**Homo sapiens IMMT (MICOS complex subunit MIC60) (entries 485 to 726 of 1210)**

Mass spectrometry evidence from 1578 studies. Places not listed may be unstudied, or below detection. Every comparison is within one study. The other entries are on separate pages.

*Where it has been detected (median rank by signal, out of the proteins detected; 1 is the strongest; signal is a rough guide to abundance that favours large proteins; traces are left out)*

EGI-1 cells | #520 of 5800 (1 study)
hepatocytes | #400 of 3500 (7 studies, 230 to 710)
leukemic stem/progenitor cells | #600 of 7800 (1 study)
chorionic villi | #230 of 1100 (2 studies, 170 to 290)
occipital cortex | #420 of 3800 (1 study)
CHLA-266 cells | #360 of 2700 (1 study)
trophoblast stem cells | #490 of 5200 (2 studies, 170 to 810)
umbilical cord blood | #320 of 2200 (1 study)
brain | #470 of 4700 (5 studies, 210 to 670)
stem cell-derived cardiomyocyte aggregates | #430 of 4000 (1 study)
mobilized peripheral blood CD34+ cells | #620 of 8300 (1 study)
double-positive cells | #520 of 5800 (1 study)
HEK293T cells | #490 of 5100 (48 studies, middle half 290 to 720)
white matter | #310 of 2000 (6 studies, 170 to 660)
CD3+ T cells | #390 of 3100 (1 study)
organotypic epidermis | #570 of 6700 (1 study)
jejunal enterocytes | #540 of 6200 (1 study)
sensorimotor cortex | #400 of 3200 (1 study)
HK-2 cells | #480 of 4600 (2 studies, 400 to 550)
proximal colon | #280 of 1600 (1 study)
myoblasts (Homo sapiens with Zika virus) | #400 of 3300 (1 study)
brain microvascular endothelial cells | #490 of 4900 (5 studies, 480 to 760)
iPSC-derived dopaminergic neurons | #660 of 8800 (1 study)
CCRF-CEM cells | #430 of 3600 (1 study)
neuroblastoma cells | #370 of 2700 (2 studies, 250 to 490)
kidney | #370 of 2700 (8 studies, middle half 210 to 500)
temporal lobe | #440 of 3800 (1 study)
P12-ICHIKAWA cells | #410 of 3300 (1 study)
pancreas | #430 of 3600 (6 studies, 340 to 1100)
WPMY-1 cells | #400 of 3100 (1 study)
B-ALL cells | #310 of 1800 (1 study)
motor cortex | #400 of 3000 (1 study)
SUIT-2 cells | #350 of 2300 (2 studies, 290 to 400)
monocytes | #390 of 2900 (4 studies, 270 to 560)
naive B cells | #420 of 3300 (2 studies, 320 to 510)
neural progenitor cells | #590 of 6500 (4 studies, 480 to 820)
DAOY cells | #560 of 5900 (2 studies, 99 to 1000)
C3A cells | #430 of 3400 (1 study)
NCI-H2030 cells | #550 of 5600 (2 studies, 530 to 560)
KM12SM cells | #600 of 6700 (1 study)
regulatory T cells | #410 of 3100 (1 study)
activated CD4+ T cells | #430 of 3400 (1 study)
blood platelets | #370 of 2600 (4 studies, 140 to 840)
PL45 cells | #370 of 2500 (1 study)
dentate gyrus | #520 of 4900 (1 study)
Capan-2 cells | #360 of 2400 (3 studies, 140 to 420)
U2OS cells | #510 of 4800 (20 studies, middle half 320 to 800)
BT-549 cells | #570 of 5900 (4 studies, 150 to 3000)
skin tumor | #440 of 3500 (2 studies, 350 to 530)
HT-29 cells | #630 of 7100 (6 studies, 120 to 950)
monocyte-derived macrophages | #460 of 3900 (10 studies, middle half 410 to 620)
distal colon | #290 of 1600 (1 study)
Jurkat cells | #570 of 5900 (18 studies, middle half 410 to 740)
intestinal organoid monolayers (Homo sapiens with microbial community) | #590 of 6300 (1 study)
medulloblastoma | #660 of 7700 (2 studies, 380 to 930)
terminal ileum | #290 of 1500 (1 study)
conventional CD4+ T cells | #410 of 3000 (1 study)
brainstem | #480 of 4000 (1 study)
frontal cortex | #450 of 3500 (6 studies, 170 to 1300)
LN-18 cells | #360 of 2300 (1 study)
NCI-H660 cells | #740 of 9500 (1 study)
gingival fibroblasts (Homo sapiens with Human alphaherpesvirus 1) | #550 of 5200 (1 study)
LPS141 cells | #620 of 6600 (1 study)
cartilage chondrocytes | #420 of 3100 (1 study)
T47D cells | #500 of 4300 (8 studies, middle half 300 to 840)
intestinal organoids | #270 of 1200 (2 studies, 170 to 360)
HCT-15 cells | #590 of 5900 (2 studies, 510 to 670)
DU145 cells | #610 of 6200 (2 studies, 600 to 630)
SUP-T1 cells | #400 of 2700 (2 studies, 320 to 480)
microglia | #660 of 7200 (1 study)
synovial fibroblasts | #500 of 4100 (2 studies, 240 to 750)
MOLT-16 cells | #450 of 3400 (1 study)
H1688 cells | #370 of 2200 (1 study)
HUVEC-CS cells | #610 of 5900 (1 study)
PC-3 cells | #600 of 5800 (10 studies, middle half 390 to 710)
myoblasts | #460 of 3400 (1 study)
SK-HEP-1 cells | #480 of 3600 (1 study)
naive T cells | #580 of 5400 (1 study)
umbilical vein endothelial cells | #510 of 4100 (6 studies, 180 to 2300)
LN-229 cells | #350 of 2000 (2 studies, 340 to 370)
HUVEC | #620 of 6000 (7 studies, 300 to 1300)
intrahepatic cholangiocarcinoma cell lines | #410 of 2700 (1 study)
amygdala | #330 of 1700 (1 study)
middle temporal gyrus | #460 of 3200 (1 study)
cerebral thrombus | #190 of 530 (1 study)
ACHN cells | #470 of 3400 (1 study)
telencephalic organoids | #620 of 5900 (1 study)
meningioma | #320 of 1600 (2 studies, 320 to 330)
foreskin fibroblasts | #440 of 3000 (3 studies, 150 to 870)
HEK293 Flp-In cells | #750 of 8400 (1 study)
SK-MEL-147 cells | #720 of 8000 (1 study)
sperm | #470 of 3300 (8 studies, middle half 310 to 590)
RPTEC/TERT1 cells | #470 of 3300 (2 studies, 330 to 610)
A431/CCKBR cells | #480 of 3500 (1 study)
sonicate fluid | #430 of 2700 (1 study)
HPAC cells | #400 of 2400 (3 studies, 340 to 470)
pancreatic stroma | #370 of 2000 (1 study)
HAP1 cells | #690 of 7000 (12 studies, middle half 220 to 860)
RCC4 cells | #650 of 6300 (1 study)
exocrine pancreas | #630 of 5800 (2 studies, 470 to 780)
Ramos cells | #550 of 4500 (5 studies, 290 to 1200)
skeletal muscle organoids | #250 of 920 (1 study)
MOLM-13 cells | #580 of 4800 (4 studies, 110 to 1100)
thoracic aorta | #680 of 6800 (1 study)
B cells | #450 of 2900 (3 studies, 110 to 530)
HPDE cells | #420 of 2500 (1 study)
HepG2 cells | #650 of 6200 (19 studies, middle half 350 to 770)
T cells | #510 of 3700 (7 studies, 180 to 660)
melanoma | #650 of 6100 (2 studies, 190 to 1100)
dermis | #400 of 2300 (3 studies, 380 to 810)
CD8+ T cells | #410 of 2400 (4 studies, 320 to 520)
small intestine epithelium | #250 of 890 (1 study)
mitral valve | #360 of 1900 (2 studies, 240 to 490)
CuFi-5 cells | #510 of 3700 (1 study)
anterior lens capsule | #630 of 5500 (1 study)
ChiPS4 cells | #530 of 3900 (1 study)
keratinocytes | #550 of 4100 (6 studies, 100 to 890)
HPAF-II cells | #450 of 2700 (3 studies, 320 to 450)
thymus | #480 of 3100 (1 study)
NCI-H1650 cells | #500 of 3300 (1 study)
liver | #590 of 4700 (21 studies, middle half 410 to 790)
MCF7 cells | #560 of 4200 (33 studies, middle half 220 to 770)
NBL-S cells | #540 of 3900 (1 study)
A431 cells | #680 of 6200 (4 studies, 420 to 770)
pancreatic islets | #590 of 4700 (3 studies, 200 to 1600)
aortic smooth muscle cells | #630 of 5300 (1 study)
MCF10A cells | #520 of 3400 (11 studies, middle half 350 to 640)
QBI-293 cells | #740 of 7000 (1 study)
glioma stem cells | #740 of 7000 (3 studies, 340 to 5600)
MO3.13 cells | #380 of 1800 (4 studies, 290 to 450)
diffuse intrinsic pontine glioma cells | #460 of 2600 (1 study)
OECM-1 cells | #740 of 6700 (1 study)
tumor-associated macrophages | #620 of 4700 (2 studies, 480 to 750)
ileal surface epithelium | #290 of 1100 (1 study)
MFM223 and MDA-MB-231 cells | #760 of 6900 (1 study)
monocyte-derived dendritic cells | #420 of 2100 (1 study)
platelets | #530 of 3300 (6 studies, 370 to 1800)
hepatocyte spheroids | #520 of 3200 (3 studies, 340 to 590)
SK-BR-3 cells | #690 of 5600 (3 studies, 300 to 1300)
testicular peritubular cells | #470 of 2600 (2 studies, 280 to 660)
dorsolateral prefrontal cortex | #490 of 2800 (1 study)
Huh7 xenograft tumor (Homo sapiens with Mus musculus) | #610 of 4400 (1 study)
skull | #600 of 4200 (2 studies, 560 to 650)
OE33 cells | #630 of 4600 (2 studies, 620 to 640)
endothelial colony forming cells | #860 of 8300 (1 study)
meninges | #490 of 2800 (2 studies, 450 to 540)
astrocytes | #590 of 4000 (3 studies, 89 to 650)
tubulointerstitium | #340 of 1300 (1 study)
pelvis bone marrow | #700 of 5500 (1 study)
skin fibroblasts | #600 of 4100 (9 studies, middle half 470 to 730)
Caki-2 cells | #540 of 3300 (1 study)
A2780 cells | #740 of 6100 (4 studies, 400 to 1100)
NT2 cells | #740 of 6100 (2 studies, 610 to 870)
KURAMOCHI cells | #680 of 5100 (1 study)
CFPAC-1 cells | #440 of 2200 (2 studies, 380 to 510)
OVCAR-8 cells | #740 of 6000 (3 studies, 320 to 810)
BT-474 cells | #710 of 5600 (3 studies, 150 to 2900)
ascending colon | #450 of 2300 (1 study)
epithelial cells | #510 of 2900 (1 study)
H226 cells | #540 of 3100 (1 study)
alveolar type 2 epithelial cells | #490 of 2600 (1 study)
HCC827 cells | #650 of 4500 (2 studies, 150 to 1100)
BE(2)-C cells | #720 of 5400 (2 studies, 620 to 820)
vertebra | #740 of 5700 (1 study)
prostate | #490 of 2500 (4 studies, 340 to 1200)
JHOC-5 cells | #810 of 6900 (2 studies, 590 to 1000)
BJ-5ta cells | #790 of 6400 (1 study)
lung alveoli | #400 of 1700 (1 study)
endometrial stromal cells | #350 of 1300 (1 study)
PC-3 and PC-3M cells | #510 of 2600 (1 study)
T24 cells | #790 of 6400 (2 studies, 250 to 1300)
2102Ep cells | #560 of 3200 (1 study)
HaCaT cells | #480 of 2300 (10 studies, middle half 290 to 570)
hCMEC/D3 cells | #740 of 5500 (2 studies, 710 to 770)
iPSC-derived cortical neurons | #740 of 5500 (2 studies, 320 to 1200)
high-grade glioma | #590 of 3500 (2 studies, 430 to 750)
small airway | #510 of 2600 (1 study)
breast | #510 of 2600 (5 studies, 320 to 700)
MV4-11 cells | #810 of 6300 (6 studies, 180 to 1500)
skin dermal-epidermal junction | #310 of 920 (1 study)
dermal fibroblasts | #750 of 5300 (10 studies, middle half 570 to 1100)
hematopoietic stem cells | #600 of 3500 (1 study)
AGS cells | #740 of 5300 (3 studies, 660 to 860)
ECRF24 cells | #590 of 3300 (1 study)
EA.hy926 cells | #910 of 7900 (2 studies, 890 to 940)
pancreatic ductal adenocarcinoma xenograft (Homo sapiens with Mus musculus) | #540 of 2800 (1 study)
glomerulus | #440 of 1800 (5 studies, 410 to 710)
KGN cells | #660 of 4100 (3 studies, 280 to 670)
air-liquid interface bronchial epithelial cultures (Homo sapiens with Rhinovirus C) | #450 of 1900 (1 study)
carotid atherosclerotic plaque | #570 of 3000 (2 studies, 350 to 790)
HFF cells infected with parasites (Toxoplasma gondii with Homo sapiens) | #660 of 4000 (1 study)
bronchoalveolar lavage fluid | #700 of 4600 (1 study)
kidney endothelial cells | #960 of 8500 (1 study)
SCC-25 cells | #590 of 3300 (1 study)
olfactory bulb | #580 of 3000 (2 studies, 210 to 950)
low-density neutrophils | #600 of 3200 (1 study)
ReN-derived astrocytes | #510 of 2300 (1 study)
pelvis | #780 of 5400 (1 study)
medulloblastoma tumor | #970 of 8300 (1 study)
liver endothelial cells | #980 of 8400 (1 study)
OVSAHO cells | #760 of 5000 (1 study)
lung endothelial cells | #990 of 8500 (1 study)
HT-1080 cells | #730 of 4600 (4 studies, 230 to 930)
Caki-1 cells | #510 of 2200 (3 studies, 460 to 540)
brain endothelial cells | #1000 of 8500 (1 study)
thyroid | #480 of 1900 (3 studies, 350 to 920)
cardiac endothelial cells | #1000 of 8400 (1 study)
blood outgrowth endothelial cells | #1000 of 8300 (1 study)
HEL cells | #820 of 5500 (1 study)
esophagus | #580 of 2800 (6 studies, 180 to 1100)
hESC-derived organoids | #940 of 7200 (1 study)
dental pulp stem cells | #730 of 4400 (1 study)
cardiac fibroblasts | #630 of 3200 (2 studies, 510 to 750)
differentiated SH-SY5Y cells | #400 of 1300 (1 study)
UMRC-2 cells | #550 of 2400 (1 study)
BeWo b30 cells | #720 of 4000 (1 study)
H9 embryonic stem cells | #760 of 4600 (1 study)
colorectal tumor | #720 of 4000 (5 studies, 350 to 1000)
RPE1 cells | #630 of 3000 (5 studies, 480 to 970)
HFF-1 cells | #780 of 4700 (4 studies, 370 to 1200)
jejunal mucosa | #910 of 6400 (1 study)
cortical neurons | #530 of 2200 (1 study)
lung airway cells | #440 of 1500 (1 study)
fibroblastic foci | #510 of 2000 (2 studies, 360 to 660)
bone marrow | #710 of 3800 (2 studies, 630 to 790)
lung | #650 of 3200 (10 studies, middle half 380 to 840)
subcutaneous adipose tissue | #640 of 3100 (4 studies, 300 to 1000)
glomeruli | #720 of 3800 (2 studies, 590 to 850)
coronary artery endothelial cells | #800 of 4700 (3 studies, 170 to 880)
MUTZ-3 cells | #750 of 4200 (1 study)
HEK293T cells (Homo sapiens with Human immunodeficiency virus 2) | #330 of 820 (1 study)
bone marrow mesenchymal progenitor cells | #690 of 3500 (1 study)
infrarenal aorta | #570 of 2300 (1 study)
OPM-2 cells | #1100 of 8100 (1 study)
OV81.2 cells | #1000 of 7200 (1 study)
H292 cells | #490 of 1700 (1 study)
intervertebral disc (Homo sapiens with Mycobacterium tuberculosis) | #450 of 1400 (1 study)
Hs 766T cells | #590 of 2400 (2 studies, 400 to 770)
OCI-AML3 cells | #790 of 4300 (3 studies, 170 to 2200)
femoral artery | #730 of 3600 (1 study)
myotubes | #730 of 3700 (2 studies, 320 to 1100)
HFF-1 cells (Homo sapiens with Monkeypox virus) | #670 of 3000 (1 study)